# Altered inheritance of mitochondria protein 24, mitochondrial (NCU05027), Neurospora crassa [Q7RX61]

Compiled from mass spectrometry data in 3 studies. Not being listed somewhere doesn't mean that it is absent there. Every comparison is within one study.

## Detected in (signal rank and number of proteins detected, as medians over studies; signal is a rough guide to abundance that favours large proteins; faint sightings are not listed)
- conidia: #750 of 3600 (1 study)
- mycelium: #890 of 3600 (1 study)
- cultured cells: #1400 of 3200 (2 studies, 1200 to 1500)